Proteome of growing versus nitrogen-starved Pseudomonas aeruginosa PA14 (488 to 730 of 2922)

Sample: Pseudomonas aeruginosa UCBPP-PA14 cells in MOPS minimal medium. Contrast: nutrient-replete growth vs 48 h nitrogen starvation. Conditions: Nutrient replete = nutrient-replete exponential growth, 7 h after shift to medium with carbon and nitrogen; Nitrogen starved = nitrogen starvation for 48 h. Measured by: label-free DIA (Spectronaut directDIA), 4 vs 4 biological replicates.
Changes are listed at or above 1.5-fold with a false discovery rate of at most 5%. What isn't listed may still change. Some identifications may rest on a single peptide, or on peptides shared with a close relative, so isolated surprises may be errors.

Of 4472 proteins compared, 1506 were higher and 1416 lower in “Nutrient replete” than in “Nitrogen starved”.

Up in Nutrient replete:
gene,description,fold change,same direction in
PA14_52130,Chain-length determining protein,12-fold,4/4
PA14_61990,Chromosome partitioning protein ParA,12-fold,4/4
PA14_70920,Putative major facilitator family transporter,12-fold,4/4
PA14_59150,Single-stranded DNA-binding protein,12-fold,4/4
ybdG,Putative mechanosensitive ion channel family protein,12-fold,4/4
exsA,Transcriptional regulator ExsA,12-fold,4/4
PA14_61950,Uncharacterized protein,12-fold,4/4
PA14_47410,UPF0260 protein PA14_47410,12-fold,4/4
PA14_43130,Putative aminotransferase,12-fold,4/4
PA14_67650,DUF4124 domain-containing protein,12-fold,4/4
PA14_07420,DUF4375 domain-containing protein,12-fold,4/4
speB1,Agmatinase,12-fold,4/4
oprD3,Putative outer membrane protein,11-fold,4/4
capB,Cold acclimation protein B,11-fold,4/4
PA14_52520,Uncharacterized protein,11-fold,4/4
czcC,"Cobalt/zinc/cadmium efflux RND transporter, outer membrane protein, CzcC family",11-fold,4/4
PA14_32790,Haemagg_act domain-containing protein,11-fold,4/4
PA14_53580,Uncharacterized protein,11-fold,4/4
PA14_13090,Probable 3-ketoacyl-CoA thiolase,11-fold,4/4
pirR,Two-component response regulator,11-fold,4/4
PA14_65860,Histidine kinase,11-fold,4/4
PA14_17650,tRNA-uridine aminocarboxypropyltransferase,11-fold,4/4
PA14_68510,Putative acyl-CoA dehydrogenase,11-fold,4/4
PA14_60000,Integrating conjugative element protein,11-fold,4/4
tis1,Immune protein Tis1,10-fold,4/4
PA14_33550,Putative ATP-binding component of ABC transporter,10-fold,4/4
PA14_33830,Transcriptional repressor,10-fold,4/4
PA14_45170,Putative oxidoreductase,10-fold,4/4
yegD,Putative heat shock protein,10-fold,4/4
PA14_61980,Chromosome partitioning protein,10-fold,4/4
flhF,Flagella-associated GTP-binding protein,10-fold,4/4
pscD,Type III export protein PscD,10-fold,4/4
ybiT,Putative ATP-binding component of ABC transporter,10-fold,4/4
orfM,Putative NAD dependent epimerase/dehydratase,10-fold,4/4
PA14_16830,DUF4197 domain-containing protein,10-fold,4/4
PA14_23400,Oligosaccharide repeat unit polymerase,10-fold,4/4
pvdT,Pyoverdine export ATP-binding/permease protein PvdT,10-fold,4/4
pvdJ,PvdJ,10-fold,4/4
PA14_10840,Putative dehydrogenase,10-fold,4/4
PA14_49410,Probable cold-shock protein,9.8-fold,4/4
PA14_65820,Putative acyl-CoA dehydrogenase,9.8-fold,4/4
pqsL,Putative FAD-dependent monooxygenase,9.8-fold,4/4
fleR,Two-component response regulator,9.8-fold,4/4
idh,Isocitrate dehydrogenase,9.7-fold,4/4
wbpX,Glycosyltransferase WbpX,9.6-fold,4/4
PA14_24360,Autotransporter domain-containing protein,9.6-fold,4/4
PA14_32370,Putative DNA damage-inducible protein,9.6-fold,4/4
PA14_40780,DUF934 domain-containing protein,9.4-fold,4/4
ftsZ,Cell division protein FtsZ,9.4-fold,4/4
PA14_72010,Putative glycosyltransferase,9.4-fold,4/4
migA,Probable glycosyl transferase,9.4-fold,4/4
PA14_18850,Putative lyase,9.4-fold,4/4
PA14_44580,CbrC family protein,9.3-fold,4/4
PA14_51200,ChsH2 C-terminal OB-fold domain-containing protein,9.3-fold,4/4
ptpA,Protein-tyrosine-phosphatase,9.1-fold,4/4
cztS,Sensor protein,9.1-fold,4/4
speD,S-adenosylmethionine decarboxylase proenzyme,9.1-fold,4/4
pscR,Translocation protein in type III secretion,9-fold,4/4
PA14_48310,Putative transcriptional regulator,9-fold,4/4
PA14_25930,Putative cobalamin biosynthesis protein,9-fold,4/4
cobC,Putative alpha-ribazole-5'-phosphate phosphatase,9-fold,4/4
PA14_57140,Putative two-component response regulator,9-fold,4/4
ttcA,tRNA-cytidine(32) 2-sulfurtransferase,8.9-fold,4/4
tig,Trigger factor,8.9-fold,4/4
PA14_03720,Putative sensory box/GGDEF domain/EAL domain protein,8.9-fold,4/4
gpFI,Putative prophage major tail sheath protein,8.7-fold,4/4
tonB,Protein TonB,8.7-fold,4/4
thrH,Homoserine kinase,8.4-fold,4/4
PA14_67210,Sel1 repeat family protein,8.4-fold,4/4
hpcC,5-carboxy-2-hydroxymuconate semialdehyde dehydrogenase,8.4-fold,4/4
PA14_03330,Histidinol-phosphatase,8.4-fold,4/4
PA14_19020,Uncharacterized protein,8.3-fold,4/4
PA14_38740,Histidine kinase,8.3-fold,4/4
PA14_27050,"Putative transglycosylase, SLT family",8.3-fold,4/4
pvdE,Pyoverdine biosynthesis protein PvdE,8.1-fold,4/4
PA14_48970,Helix destabilizing protein of bacteriophage Pf1,7.9-fold,4/4
yciB,Inner membrane-spanning protein YciB,7.9-fold,4/4
piuB,Probable oxidoreductase,7.9-fold,4/4
PA14_10950,4HBT domain-containing protein,7.8-fold,4/4
bioC,Malonyl-[acyl-carrier protein] O-methyltransferase,7.7-fold,4/4
PA14_16730,DUF72 domain-containing protein,7.7-fold,4/4
PA14_71080,Uncharacterized protein,7.7-fold,3/3
czrR,Putative DNA-binding heavy metal response regulator,7.7-fold,4/4
PA14_46370,Histidine kinase,7.7-fold,4/4
PA14_16180,Flotillin family protein,7.7-fold,4/4
PA14_27560,Putative ATPase,7.6-fold,4/4
PA14_57900,3-deoxy-D-manno-octulosonate 8-phosphate phosphatase KdsC,7.6-fold,4/4
PA14_27470,Putative zinc carboxypeptidase,7.6-fold,4/4
hflX,GTPase HflX,7.6-fold,4/4
PA14_23480,Putative competence protein,7.6-fold,4/4
mutY,Adenine DNA glycosylase,7.6-fold,4/4
PA14_60070,AAA_15 domain-containing protein,7.6-fold,4/4
rubA1,Rubredoxin,7.5-fold,4/4
morB,Morphinone reductase,7.5-fold,4/4
PA14_49480,ABC transporter domain-containing protein,7.5-fold,4/4
gpI,Putative phage tail protein,7.5-fold,4/4
ampC,Beta-lactamase,7.4-fold,4/4
PA14_21650,Uncharacterized protein,7.3-fold,4/4
PA14_32290,Knr4/Smi1-like domain-containing protein,7.3-fold,4/4
atsA,Arylsulfatase,7.3-fold,4/4
PA14_15150,Putative AraC-like transcriptional regulator,7.3-fold,4/4
yhdG,tRNA-dihydrouridine synthase B,7.2-fold,4/4
fkbP-1,Peptidyl-prolyl cis-trans isomerase,7.2-fold,4/4
PA14_36130,Tripartite tricarboxylate transporter substrate binding protein,7.1-fold,4/4
PA14_67900,DUF2164 domain-containing protein,7.1-fold,4/4
PA14_04210,Putative amino acid transporter,7.1-fold,4/4
PA14_41270,Histidine kinase,7.1-fold,4/4
PA14_40700,tRNA_edit domain-containing protein,7-fold,4/4
lipA,Lipoyl synthase,7-fold,4/4
PA14_24350,Putative two-component system regulatory protein,7-fold,4/4
xcpT,Type II secretion system core protein G,6.9-fold,4/4
orfK,Putative UDP-N-acetylglucosamine 2-epimerase,6.8-fold,4/4
PA14_27840,Azurin,6.8-fold,4/4
PA14_39100,Putative 5-carboxymethyl-2-hydroxymuconate isomerase,6.8-fold,4/4
prmC,Release factor glutamine methyltransferase,6.8-fold,4/4
wspC,Putative chemotaxis protein methyltransferase CheR,6.8-fold,4/4
PA14_00570,Curli production assembly/transport component CsgG,6.7-fold,4/4
PA14_53150,Probable ATP-binding/permease fusion ABC transporter,6.7-fold,4/4
wzz,O-antigen chain length regulator,6.7-fold,4/4
PA14_24920,Putative transcriptional regulator,6.7-fold,4/4
PA14_72020,Glycosyltransferase,6.7-fold,4/4
PA14_49990,Transcriptional regulator SutA RNAP-binding domain-containing protein,6.7-fold,4/4

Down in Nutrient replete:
gene,protein name,fold change,same direction in
arcB,Ornithine carbamoyltransferase,13-fold,4/4
arcC,Carbamate kinase,13-fold,4/4
proW,Putative amino acid transporter permease protein,13-fold,4/4
PA14_47090,Serine protease,13-fold,4/4
dhT,Dihydropyrimidinase,13-fold,3/3
snr1,Cytochrome c Snr1,13-fold,4/4
pdhB,"Putative pyruvate dehydrogenase E1 component, beta subunit",13-fold,4/4
PA14_70740,Putative exported protein,13-fold,4/4
PA14_61200,Haemagg_act domain-containing protein,13-fold,4/4
PA14_64920,Putative methyl-accepting chemotaxis protein,13-fold,4/4
PA14_33990,Probable ClpA/B-type protease,13-fold,4/4
cpo,Chloroperoxidase,13-fold,4/4
PA14_10530,"Putative transcriptional regulator, GntR family",13-fold,4/4
nasS,Nitrate-binding protein NasS,13-fold,4/4
PA14_26190,Alpha/beta hydrolase,12-fold,4/4
PA14_39560,Putative chemotaxis transducer,12-fold,4/4
napA,Periplasmic nitrate reductase,12-fold,4/4
PA14_43250,CENP-V/GFA domain-containing protein,12-fold,4/4
PA14_43290,Putative lipoprotein,12-fold,4/4
PA14_31660,Putative acetyltransferase,12-fold,4/4
PA14_09380,Putative transporter,12-fold,4/4
PA14_28950,CENP-V/GFA domain-containing protein,12-fold,4/4
PA14_06310,Glycine cleavage system transcriptional repressor,12-fold,4/4
PA14_47130,DUF883 domain-containing protein,12-fold,4/4
PA14_36560,DUF3509 domain-containing protein,12-fold,4/4
pdhA,Pyruvate dehydrogenase E1 component subunit alpha,12-fold,4/4
PA14_54670,3-hydroxyisobutyrate dehydrogenase,12-fold,4/4
PA14_41980,Lipoprotein,12-fold,4/4
PA14_56730,Sacchrp_dh_NADP domain-containing protein,12-fold,4/4
PA14_56220,Putative universal stress protein,12-fold,4/4
PA14_37780,DUF218 domain-containing protein,12-fold,4/4
PA14_72760,Putative beta-lactamase,12-fold,4/4
PA14_36350,Clp protease,12-fold,3/3
PA14_05650,Putative exported protein,12-fold,4/4
PA14_31390,RcnB family protein,12-fold,4/4
oprF,Major porin and structural outer membrane porin OprF,11-fold,4/4
PA14_64900,Putative binding protein component of ABC transporter,11-fold,4/4
PA14_27720,Uncharacterized protein,11-fold,4/4
PA14_28610,Uncharacterized protein,11-fold,2/2
PA14_00080,Cytochrome c domain-containing protein,11-fold,4/4
PA14_48840,Putative dimethylarginine dimethylaminohydrolase,11-fold,4/4
PA14_11580,Putative racemase,11-fold,4/4
PA14_37470,Putative flavin-dependent oxidoreductase,11-fold,4/4
glgX,Putative glycosyl hydrolase,11-fold,4/4
PA14_55110,DUF2845 domain-containing protein,11-fold,4/4
PA14_29000,Putative protease,11-fold,4/4
PA14_68800,Putative phosphate transport regulator,11-fold,4/4
pchI,Putative ATP-binding component of ABC transporter,11-fold,4/4
glcD,Glycolate oxidase subunit GlcD,11-fold,4/4
PA14_21960,"Putative ABC transporter, periplasmic substrate-binding protein",11-fold,4/4
PA14_37410,Methyltransferase,11-fold,4/4
lasB,Elastase,11-fold,4/4
PA14_07250,Putative isomerase,11-fold,4/4
PA14_19310,Putative transmembrane protein,11-fold,4/4
ureE,Urease accessory protein UreE,11-fold,4/4
glgB,"1,4-alpha-glucan branching enzyme GlgB",11-fold,4/4
PA14_70120,Putative MFS transporter,11-fold,3/3
cioA,"CioA, cyanide insensitive terminal oxidase",11-fold,4/4
PA14_46280,Uncharacterized protein,11-fold,4/4
phzH,Potential phenazine-modifying enzyme,11-fold,4/4
PA14_64560,Uncharacterized protein,11-fold,4/4
PA14_10560,DUF934 domain-containing protein,11-fold,4/4
PA14_45970,Putative cation-transporting P-type ATPase,11-fold,4/4
PA14_26280,Putative chemotaxis transducer,11-fold,4/4
PA14_30830,Putative two-component response regulator,10-fold,4/4
PA14_35050,Putative protease,10-fold,4/4
PA14_53860,VOC domain-containing protein,10-fold,4/4
PA14_37520,Uncharacterized protein,10-fold,3/3
PA14_38340,Putative ring-cleaving dioxygenase,10-fold,4/4
amtB,Ammonium transporter,10-fold,4/4
PA14_29230,Putative hydrolase,10-fold,4/4
PA14_20690,DUF2064 domain-containing protein,10-fold,4/4
mmsB,3-hydroxyisobutyrate dehydrogenase,10-fold,4/4
ldh,Leucine dehydrogenase,10-fold,4/4
PA14_21910,Putative ATP-binding component of ABC transporter,10-fold,4/4
PA14_70310,Putative amino acid aldolase,10-fold,4/4
PA14_46540,PLD phosphodiesterase domain-containing protein,10-fold,4/4
arcA,Arginine deiminase,10-fold,4/4
mdcC,Malonate decarboxylase acyl carrier protein,10-fold,4/4
osmC,Osmotically inducible protein OsmC,10-fold,4/4
PA14_11740,PBPb domain-containing protein,10-fold,4/4
PA14_70010,Putative endoribonuclease L-PSP family protein,10-fold,4/4
PA14_21940,Alkaline phosphatase family protein,9.9-fold,4/4
glgE,"Alpha-1,4-glucan:maltose-1-phosphate maltosyltransferase",9.9-fold,4/4
pchG,Pyochelin biosynthetic protein PchG,9.8-fold,3/3
PA14_37690,Putative sensory box protein,9.8-fold,4/4
katE,Catalase,9.8-fold,4/4
pslI,Putative glycosyltransferase,9.8-fold,4/4
PA14_28490,Putative membrane protein,9.8-fold,4/4
PA14_40570,Putative two-component response regulator,9.7-fold,4/4
PA14_29120,DUF748 domain-containing protein,9.7-fold,4/4
PA14_47120,Carboxypeptidase regulatory-like domain-containing protein,9.6-fold,4/4
opmL,Putative outer membrane protein,9.6-fold,4/4
PA14_62380,DUF4345 domain-containing protein,9.6-fold,4/4
PA14_61410,3-dmu-9_3-mt domain-containing protein,9.6-fold,4/4
pelB,Uncharacterized protein,9.6-fold,4/4
PA14_61010,DUF465 domain-containing protein,9.5-fold,4/4
PA14_58330,DUF541 domain-containing protein,9.5-fold,4/4
PA14_11750,Probable acetyltransferase,9.4-fold,4/4
PA14_46810,"Putative sigma-70 factor, ECF subfamily",9.4-fold,3/3
PA14_34020,GPW_gp25 domain-containing protein,9.4-fold,4/4
PA14_39410,Putative acetyltransferase,9.4-fold,4/4
proX,Putative binding protein component of ABC transporter,9.3-fold,4/4
PA14_01810,2-oxoglutarate dioxygenase (ethylene-forming),9.3-fold,4/4
PA14_05890,Putative stomatin-like transmembrane protein,9.3-fold,4/4
PA14_39270,Transporter,9.3-fold,4/4
PA14_14480,Putative transcriptional regulator,9.2-fold,3/3
PA14_28070,GAF domain-containing protein,9.2-fold,4/4
PA14_65040,Putative mechanosensitive ion channel family protein,9.2-fold,3/3
PA14_60970,Cyclic diguanosine monophosphate-binding protein,9.2-fold,4/4
catB,Muconate cycloisomerase I,9.2-fold,4/4
purU2,Formyltetrahydrofolate deformylase,9.2-fold,4/4
coxB,Cytochrome c oxidase subunit 2,9.2-fold,4/4
moaB1,Molybdenum cofactor biosynthesis protein B,9.1-fold,4/4
PA14_63840,Putative membrane protein,9.1-fold,4/4
oprH,PhoP/Q and low Mg2+ inducible outer membrane prote,9-fold,4/4
hcpA,Secreted protein Hcp,8.9-fold,4/4
PA14_42200,RraB domain-containing protein,8.9-fold,4/4
phaF,Polyhydroxyalkanoate synthesis protein PhaF,8.9-fold,4/4
PA14_36490,DUF2892 domain-containing protein,8.9-fold,4/4
PA14_54620,Probable aldehyde dehydrogenase,8.8-fold,4/4